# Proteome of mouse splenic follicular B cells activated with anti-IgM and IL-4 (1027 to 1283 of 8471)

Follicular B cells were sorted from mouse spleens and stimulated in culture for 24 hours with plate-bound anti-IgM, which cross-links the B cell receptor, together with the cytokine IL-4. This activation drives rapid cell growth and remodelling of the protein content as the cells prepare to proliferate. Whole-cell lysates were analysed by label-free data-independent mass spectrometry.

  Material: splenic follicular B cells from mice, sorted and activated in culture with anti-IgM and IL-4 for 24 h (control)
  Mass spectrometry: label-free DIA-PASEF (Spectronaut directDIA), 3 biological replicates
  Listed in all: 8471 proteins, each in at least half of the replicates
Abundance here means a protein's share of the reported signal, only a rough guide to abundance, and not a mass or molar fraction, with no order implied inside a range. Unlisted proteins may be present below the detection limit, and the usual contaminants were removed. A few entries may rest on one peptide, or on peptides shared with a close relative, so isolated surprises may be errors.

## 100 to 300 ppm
  Acaa1a
  Acad9
  Acadm
  Aco1
  Acox3
  Acp1
  Acsl5
  Actn1
  Adgre5
  Adk
  Adprh
  Akr7a2
  Alad
  Aldh16a1
  Aldh3a2
  Alyref
  Ankhd1
  Ap2a2
  Ap2b1
  Ap3b1
  Ap3d1
  Arid1a
  Atad3a
  Atp5f1c
  Atp5mg
  Atxn10
  Bcat2
  Blvra
  Blvrb
  Brd4
  Brix1
  Bud31
  C1qbp
  Cars1
  Cbr1
  Cd37
  Cdipt
  Celf1
  Chordc1
  Ckap5
  Cmtr1
  Cope
  Cops2
  Cops3
  Coro1c
  Cox5b
  Cpne3
  Cpsf1
  Cpt1a
  Crkl
  Csnk2b
  Ctcf
  Ctsc
  Ctsz
  Cul1
  Cul4b
  Cutc
  Cyb5b
  Cybb
  Cycs
  Cyria
  Dbi
  Dctn2
  Ddx19b
  Ddx42
  Dguok
  Dhx16
  Dhx30
  Diaph1
  Dis3
  Dnajc2
  Dpm1
  Dync1li1
  Dynll1
  Eci1
  Eed
  Eefsec
  Eif2s2
  Emc1
  Epb41l2
  Erp44
  Ewsr1
  Faf2
  FAM120A
  Fam3c
  Fbll1
  Fip1l1
  Fkbp2
  Flnb
  Fnbp1
  Foxp1
  Frg1
  Ftsj3
  Gar1
  Gatad2b
  Gdi1
  Get3
  Gfus
  Gimap1
  Gimap7
  Gimap9
  Git2
  Glg1
  Gmip
  Gmppb
  Gnb2
  Grk2
  Gspt1
  Gtf2i
  H2-DMb1
  H2az1/H2az2
  Helz2
  Hip1r
  Hmgcl
  Iah1
  Iars2
  Idh2
  Idh3b
  Idh3g
  Ikzf1
  Ilf2
  Ilk
  Ints1
  Ints3
  Irf8
  Itgb2
  Ivd
  Kcnab2
  Kpna4
  Lap3
  Lck
  Lrrc47
  Luc7l
  Luc7l2
  Ly9
  Lypla1
  Manf
  Map4
  Mcm7
  Mms19
  Msh2
  Mtch2
  Mtpn
  Mycbp2
  Mzb1
  Ncf1
  Ncf2
  Ndufa8
  Ndufb10
  Ndufs8
  Ndufv2
  Nek7
  Nipbl
  Nipsnap3b
  Nit1
  Nop2
  Nucb1
  Nudt21
  Nup50
  Nup62
  Nutf2
  Nxf1
  Pabpn1
  Parp3
  Pdcd4
  Pdcd6
  Pdlim1
  Pepd
  Pfkp
  Pgm1
  Pitpna
  Pkn1
  Plrg1
  Ppm1g
  Ppp3ca
  Prkacb
  Prkcsh
  Prkd2
  Prmt5
  Prp4k
  Prpf40a
  Prpsap1
  Psmb9
  Psmd14
  Pum3
  Pycr2
  Pycr3
  Qdpr
  QNG1
  Rab21
  Rab33b
  Rab35
  Rab5a
  Rab5c
  Rad21
  Rad23b
  Rasa3
  Rassf2
  Rbm25
  Rftn1
  RtcA
  RTRAF
  S100a11
  Samm50
  Sar1a
  Sash3
  Scfd1
  Sec23a
  Sec24b
  Sf3a2
  Sf3b4
  Sfn
  Sgpl1
  Shmt1
  Sin3a
  Slc3a2
  Smap2
  Smarcd2
  Snrnp40
  Snrnp70
  Snw1
  Spag9
  Spcs3
  Srp68
  Ssr4
  Stag2
  Stk10
  Stk3
  Stoml2
  Stt3b
  Stxbp2
  Sucla2
  Sumo2
  Surf4
  Tfip11
  Thoc2
  Thop1
  Tm9sf2
  Tm9sf3
  Tmx3
  Tomm22
  Tomm70
  Trmt112
  Ttc38
  Txndc17
  Txnl1
  Ublcp1
  Ufm1
  Urb1
  Uso1
  Vat1
  Vps29
  Washc5
  Wipf1
  Xab2
  Xpnpep1
  Xpo7